Whole-cell proteome of wild-type human HCT116 colorectal carcinoma cells [1-253 of 4061]

HCT116 is a human colorectal carcinoma cell line. Here the unmodified parental cells were grown in standard serum-containing culture medium and lysed whole for label-free proteomics. They served as the reference for an HCT116 clone in which the cytoskeleton-associated kinase DAPK1 (death-associated protein kinase 1) was knocked out by CRISPR/Cas9, a loss thought to promote motility, de-adhesion and extracellular matrix remodelling.

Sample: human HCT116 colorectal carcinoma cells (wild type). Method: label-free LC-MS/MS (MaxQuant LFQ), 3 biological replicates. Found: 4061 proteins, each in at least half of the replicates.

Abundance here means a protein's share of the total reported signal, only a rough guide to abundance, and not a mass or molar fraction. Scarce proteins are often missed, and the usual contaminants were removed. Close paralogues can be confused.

Rank,Gene,Protein,Abundance (%)
1,H2BC13/H2BC9/H2BC15/…,Histone H2B type 1-L,6.6
2,H2AC11/H2AC14/H2AJ/…,Histone H2A type 1,3.2
3,ACTG1,"Actin, cytoplasmic 2",2.5
4,H2AX/H2AC1,Histone H2AX,1.9
5,ATP5F1B,"ATP synthase F(1) complex subunit beta, mitochondrial",1.8
6,EEF1A1/EEF1A1P5,Elongation factor 1-alpha 1,1.7
7,ACTC1/ACTA2/ACTG2,"Actin, alpha cardiac muscle 1",1.7
8,HSPD1,"60 kDa heat shock protein, mitochondrial",1.2
9,NPM1,Nucleophosmin,1.1
10,KRT8,"Keratin, type II cytoskeletal 8",0.95
11,H4C1,Histone H4,0.85
12,GAPDH,Glyceraldehyde-3-phosphate dehydrogenase,0.83
13,EEF2,Elongation factor 2,0.82
14,TUBB2A,Tubulin beta-2A chain,0.7
15,COX5A,"Cytochrome c oxidase subunit 5A, mitochondrial",0.63
16,KRT19,"Keratin, type I cytoskeletal 19",0.59
17,TUBA1C,Tubulin alpha-1C chain,0.56
18,ENO1,Alpha-enolase,0.53
19,HSP90AB1,Heat shock protein HSP 90-beta,0.5
20,FASN,Fatty acid synthase,0.5
21,HNRNPK,Heterogeneous nuclear ribonucleoprotein K,0.5
22,HNRNPU,Heterogeneous nuclear ribonucleoprotein U,0.47
23,XRCC6,X-ray repair cross-complementing protein 6,0.47
24,CALR,Calreticulin,0.46
25,CFL1,Cofilin-1,0.45
26,KRT18,"Keratin, type I cytoskeletal 18",0.44
27,HSPE1,"10 kDa heat shock protein, mitochondrial",0.44
28,RPLP1,Large ribosomal subunit protein P1,0.42
29,EZR,Ezrin,0.41
30,SET/SETSIP,Protein SET,0.4
31,RBM3,RNA-binding protein 3,0.39
32,PKM,Pyruvate kinase PKM,0.39
33,NCL,Nucleolin,0.38
34,U2AF2,Splicing factor U2AF 65 kDa subunit,0.37
35,HSP90AA1,Heat shock protein HSP 90-alpha,0.36
36,ATP5F1A,"ATP synthase F(1) complex subunit alpha, mitochondrial",0.36
37,TKT,Transketolase,0.34
38,PPIA,Peptidyl-prolyl cis-trans isomerase A,0.34
39,TPI1,Triosephosphate isomerase,0.34
40,CSE1L,Exportin-2,0.32
41,CKB,Creatine kinase B-type,0.31
42,C1QBP,"Complement component 1 Q subcomponent-binding protein, mitochondrial",0.3
43,HNRNPA1/HNRNPA1L2,Heterogeneous nuclear ribonucleoprotein A1,0.3
44,ANXA1,Annexin A1,0.29
45,TUBB,Tubulin beta chain,0.29
46,ANXA2,Annexin A2,0.28
47,CYB5B,Cytochrome b5 type B,0.28
48,PHB1,Prohibitin 1,0.28
49,ALDOA,Fructose-bisphosphate aldolase A,0.27
50,KPNB1,Importin subunit beta-1,0.27
51,GSTP1,Glutathione S-transferase P,0.26
52,NOLC1,Nucleolar and coiled-body phosphoprotein 1,0.26
53,LDHB,L-lactate dehydrogenase B chain,0.26
54,EIF4A3,Eukaryotic initiation factor 4A-III,0.26
55,MDH2,"Malate dehydrogenase, mitochondrial",0.26
56,CTNNA1,Catenin alpha-1,0.25
57,LDHA,L-lactate dehydrogenase A chain,0.25
58,HSP90B1,Endoplasmin,0.25
59,HNRNPA2B1,Heterogeneous nuclear ribonucleoproteins A2/B1,0.25
60,MATR3,Matrin-3,0.24
61,HSPB1,Heat shock protein beta-1,0.24
62,RPN2,Dolichyl-diphosphooligosaccharide--protein glycosyltransferase subunit 2,0.23
63,HNRNPM,Heterogeneous nuclear ribonucleoprotein M,0.23
64,HSPA5,Endoplasmic reticulum chaperone BiP,0.22
65,LRPPRC,"Leucine-rich PPR motif-containing protein, mitochondrial",0.21
66,CLTC,Clathrin heavy chain 1,0.21
67,GANAB,Neutral alpha-glucosidase AB,0.21
68,CS,"Citrate synthase, mitochondrial",0.21
69,KHDRBS1,"KH domain-containing, RNA-binding, signal transduction-associated protein 1",0.2
70,UBTF,Nucleolar transcription factor 1,0.2
71,PGAM1,Phosphoglycerate mutase 1,0.2
72,PTBP1,Polypyrimidine tract-binding protein 1,0.19
73,CCT5,T-complex protein 1 subunit epsilon,0.19
74,RPLP2,Large ribosomal subunit protein P2,0.19
75,P4HB,Protein disulfide-isomerase,0.18
76,HNRNPC/HNRNPCL1/HNRNPCL3/…,Heterogeneous nuclear ribonucleoproteins C1/C2,0.18
77,NAT10,RNA cytidine acetyltransferase,0.18
78,CAT,Catalase,0.18
79,HNRNPL,Heterogeneous nuclear ribonucleoprotein L,0.18
80,YWHAZ,14-3-3 protein zeta/delta,0.18
81,MIF,Macrophage migration inhibitory factor,0.17
82,TUBB4B,Tubulin beta-4B chain,0.17
83,CCT2,T-complex protein 1 subunit beta,0.17
84,XRCC5,X-ray repair cross-complementing protein 5,0.17
85,CANX,Calnexin,0.17
86,VCP,Transitional endoplasmic reticulum ATPase,0.16
87,CCT4,T-complex protein 1 subunit delta,0.16
88,PFN1,Profilin-1,0.16
89,YWHAE,14-3-3 protein epsilon,0.16
90,LGALS1,Galectin-1,0.16
91,EIF5A,Eukaryotic translation initiation factor 5A-1,0.16
92,SF3B4,Splicing factor 3B subunit 4,0.16
93,TUBA1B,Tubulin alpha-1B chain,0.16
94,MRPL12,Large ribosomal subunit protein bL12m,0.16
95,RPLP0/RPLP0P6,Large ribosomal subunit protein uL10,0.16
96,CAND1,Cullin-associated NEDD8-dissociated protein 1,0.15
97,PLIN3,Perilipin-3,0.15
98,HSPA8,Heat shock cognate 71 kDa protein,0.15
99,H2AC18/H2AC20,Histone H2A type 2-A,0.15
100,PDIA3,Protein disulfide-isomerase A3,0.15
101,SFPQ,"Splicing factor, proline- and glutamine-rich",0.15
102,ATP1A1,Sodium/potassium-transporting ATPase subunit alpha-1,0.15
103,RPSA,Small ribosomal subunit protein uS2,0.15
104,SLC25A5,ADP/ATP translocase 2,0.15
105,ACTN4,Alpha-actinin-4,0.15
106,GLUD1/GLUD2,"Glutamate dehydrogenase 1, mitochondrial",0.15
107,EEF1G,Elongation factor 1-gamma,0.14
108,SHMT2,"Serine hydroxymethyltransferase, mitochondrial",0.14
109,EIF4B,Eukaryotic translation initiation factor 4B,0.14
110,GRSF1,G-rich sequence factor 1,0.14
111,RUVBL1,RuvB-like 1,0.14
112,TUFM,"Elongation factor Tu, mitochondrial",0.14
113,PGK1,Phosphoglycerate kinase 1,0.14
114,RPS27A/UBC/UBB/…,Ubiquitin-ribosomal protein eS31 fusion protein,0.14
115,BANF1,Barrier-to-autointegration factor,0.13
116,TCP1,T-complex protein 1 subunit alpha,0.13
117,LONP1,"Lon protease homolog, mitochondrial",0.13
118,HSPA1A/HSPA1B,Heat shock 70 kDa protein 1A,0.13
119,PRDX3,"Thioredoxin-dependent peroxide reductase, mitochondrial",0.13
120,API5,Apoptosis inhibitor 5,0.13
121,CALM3/CALM2/CALM1,Calmodulin-3,0.13
122,PHGDH,D-3-phosphoglycerate dehydrogenase,0.13
123,VDAC1,Non-selective voltage-gated ion channel VDAC1,0.13
124,MTAP,S-methyl-5'-thioadenosine phosphorylase,0.13
125,HNRNPH1,Heterogeneous nuclear ribonucleoprotein H,0.12
126,PSME2,Proteasome activator complex subunit 2,0.12
127,CCT6A,T-complex protein 1 subunit zeta,0.12
128,AKAP12,A-kinase anchor protein 12,0.12
129,EEF1B2,Elongation factor 1-beta,0.12
130,UBA1,Ubiquitin-like modifier-activating enzyme 1,0.12
131,RAB1A,Ras-related protein Rab-1A,0.12
132,HSPA9,"Stress-70 protein, mitochondrial",0.12
133,RPL4,Large ribosomal subunit protein uL4,0.12
134,NASP,Nuclear autoantigenic sperm protein,0.12
135,PAICS,Bifunctional phosphoribosylaminoimidazole carboxylase/phosphoribosylaminoimidazole succinocarboxamide synthetase,0.12
136,GPI,Glucose-6-phosphate isomerase,0.12
137,HYOU1,Hypoxia up-regulated protein 1,0.12
138,CCT3,T-complex protein 1 subunit gamma,0.12
139,DDX21,Nucleolar RNA helicase 2,0.11
140,ALYREF,THO complex subunit 4,0.11
141,EEF1A2,Elongation factor 1-alpha 2,0.11
142,RPS12,Small ribosomal subunit protein eS12,0.11
143,RPS7,Small ribosomal subunit protein eS7,0.11
144,RAN,GTP-binding nuclear protein Ran,0.11
145,FSCN1,Fascin,0.11
146,MYH9,Myosin-9,0.11
147,VAPA,Vesicle-associated membrane protein-associated protein A,0.11
148,RPS17,Small ribosomal subunit protein eS17,0.1
149,PRPF8,Pre-mRNA-processing-splicing factor 8,0.1
150,SFN,14-3-3 protein sigma,0.1
151,PPP2R1A,Serine/threonine-protein phosphatase 2A 65 kDa regulatory subunit A alpha isoform,0.1
152,CCT7,T-complex protein 1 subunit eta,0.1
153,PARP1,Poly [ADP-ribose] polymerase 1,0.1
154,SNRPA1,U2 small nuclear ribonucleoprotein A',0.1
155,UBE2L3,Ubiquitin-conjugating enzyme E2 L3,0.099
156,NPM3,Nucleoplasmin-3,0.099
157,GDI2,Rab GDP dissociation inhibitor beta,0.099
158,LMNB1,Lamin-B1,0.097
159,H2AZ2/H2AZ1,Histone H2A.V,0.096
160,STOML2,"Stomatin-like protein 2, mitochondrial",0.093
161,SLC25A6,ADP/ATP translocase 3,0.093
162,HNRNPF,Heterogeneous nuclear ribonucleoprotein F,0.092
163,PSME1,Proteasome activator complex subunit 1,0.092
164,RPL22L1,Ribosomal protein eL22-like,0.092
165,ILF2,Interleukin enhancer-binding factor 2,0.092
166,LRRC59,Leucine-rich repeat-containing protein 59,0.092
167,PRDX1,Peroxiredoxin-1,0.092
168,RBM25,RNA-binding protein 25,0.091
169,HP1BP3,Heterochromatin protein 1-binding protein 3,0.091
170,CPOX,"Oxygen-dependent coproporphyrinogen-III oxidase, mitochondrial",0.09
171,TMPO,"Lamina-associated polypeptide 2, isoform alpha",0.09
172,EIF6,Eukaryotic translation initiation factor 6,0.09
173,VCL,Vinculin,0.09
174,TPP1,Tripeptidyl-peptidase 1,0.089
175,RPL3,Large ribosomal subunit protein uL3,0.088
176,DYNC1H1,Cytoplasmic dynein 1 heavy chain 1,0.088
177,PLEC,Plectin,0.086
178,PDIA6,Protein disulfide-isomerase A6,0.085
179,S100A6,Protein S100-A6,0.085
180,SNRPD1,Small nuclear ribonucleoprotein Sm D1,0.084
181,MT-CO2,Cytochrome c oxidase subunit 2,0.084
182,DDX39B,Spliceosome RNA helicase DDX39B,0.083
183,XPO1,Exportin-1,0.083
184,SRSF7,Serine/arginine-rich splicing factor 7,0.083
185,PHB2,Prohibitin-2,0.083
186,RPS5,Small ribosomal subunit protein uS7,0.082
187,ETFA,"Electron transfer flavoprotein subunit alpha, mitochondrial",0.082
188,SYNCRIP,Heterogeneous nuclear ribonucleoprotein Q,0.082
189,RBBP4,Histone-binding protein RBBP4,0.082
190,PARK7,Parkinson disease protein 7,0.082
191,RPL22,Large ribosomal subunit protein eL22,0.082
192,S100A16,Protein S100-A16,0.08
193,MCM5,DNA replication licensing factor MCM5,0.08
194,HNRNPD,Heterogeneous nuclear ribonucleoprotein D0,0.08
195,DDOST,Dolichyl-diphosphooligosaccharide--protein glycosyltransferase 48 kDa subunit,0.08
196,SRSF1,Serine/arginine-rich splicing factor 1,0.08
197,PABPC1,Polyadenylate-binding protein 1,0.08
198,GARS1,Glycine--tRNA ligase,0.079
199,RPS13,Small ribosomal subunit protein uS15,0.079
200,SNRPE,Small nuclear ribonucleoprotein E,0.079
201,PPP1CA,Serine/threonine-protein phosphatase PP1-alpha catalytic subunit,0.078
202,GTF2I,General transcription factor II-I,0.078
203,CTNND1,Catenin delta-1,0.078
204,ANXA5,Annexin A5,0.077
205,PRDX5,"Peroxiredoxin-5, mitochondrial",0.077
206,RPS21,Small ribosomal subunit protein eS21,0.077
207,ATP5PD,"ATP synthase peripheral stalk subunit d, mitochondrial",0.076
208,NME2/NME2P1,Nucleoside diphosphate kinase B,0.076
209,ALDH18A1,Delta-1-pyrroline-5-carboxylate synthase,0.075
210,PCNA,Proliferating cell nuclear antigen,0.075
211,EPRS1,Bifunctional glutamate/proline--tRNA ligase,0.075
212,ARPC2,Actin-related protein 2/3 complex subunit 2,0.075
213,ATP5F1C,"ATP synthase F(1) complex subunit gamma, mitochondrial",0.074
214,LMNA,Prelamin-A/C,0.074
215,TRIM28,Transcription intermediary factor 1-beta,0.074
216,H3-3A,Histone H3.3,0.074
217,TMSB10,Thymosin beta-10,0.074
218,HSPA4,Heat shock 70 kDa protein 4,0.073
219,CSTF2,Cleavage stimulation factor subunit 2,0.073
220,PCBP1,Poly(rC)-binding protein 1,0.073
221,TSTD1,Thiosulfate:glutathione sulfurtransferase,0.072
222,PRDX6,Peroxiredoxin-6,0.072
223,NONO,Non-POU domain-containing octamer-binding protein,0.072
224,UGGT1,UDP-glucose:glycoprotein glucosyltransferase 1,0.071
225,FH,"Fumarate hydratase, mitochondrial",0.071
226,GCN1,Stalled ribosome sensor GCN1,0.071
227,TLN1,Talin-1,0.07
228,NDUFA10,"NADH dehydrogenase [ubiquinone] 1 alpha subcomplex subunit 10, mitochondrial",0.07
229,RPL12,Large ribosomal subunit protein uL11,0.07
230,EIF4H,Eukaryotic translation initiation factor 4H,0.069
231,PSMC4,26S proteasome regulatory subunit 6B,0.069
232,ATP5F1D,"ATP synthase F(1) complex subunit delta, mitochondrial",0.069
233,PWP2,Periodic tryptophan protein 2 homolog,0.068
234,CBX3,Chromobox protein homolog 3,0.068
235,ATL3,Atlastin-3,0.068
236,SF1,Splicing factor 1,0.068
237,UBE2N,Ubiquitin-conjugating enzyme E2 N,0.068
238,CDC37,Hsp90 co-chaperone Cdc37,0.067
239,HNRNPDL,Heterogeneous nuclear ribonucleoprotein D-like,0.067
240,BTF3,Transcription factor BTF3,0.067
241,PRKDC,DNA-dependent protein kinase catalytic subunit,0.067
242,RPL23,Large ribosomal subunit protein uL14,0.067
243,AP2B1,AP-2 complex subunit beta,0.067
244,LSM7,U6 snRNA-associated Sm-like protein LSm7,0.067
245,MTHFD1,"C-1-tetrahydrofolate synthase, cytoplasmic",0.067
246,PRDX2,Peroxiredoxin-2,0.067
247,HADHA,"Trifunctional enzyme subunit alpha, mitochondrial",0.067
248,NARS1,"Asparagine--tRNA ligase, cytoplasmic",0.067
249,NOP56,Nucleolar protein 56,0.067
250,DDX3X/DDX3Y,ATP-dependent RNA helicase DDX3X,0.066
251,HNRNPA3,Heterogeneous nuclear ribonucleoprotein A3,0.066
252,RANGAP1,Ran GTPase-activating protein 1,0.066
253,ATP5PB,"ATP synthase peripheral stalk subunit b, mitochondrial",0.065

Values are each protein's share of the total measured intensity, not absolute amounts. The most abundant proteins are core histones, cytoplasmic actin, translation elongation factors, mitochondrial ATP synthase and chaperonins, and glycolytic enzymes such as GAPDH, enolase and pyruvate kinase, as expected for a rapidly dividing cell line. Keratins 8, 18 and 19 rank high, in keeping with the line's simple epithelial origin. The muscle actin entry most likely reflects peptides shared with the cytoplasmic actins, not true muscle actin.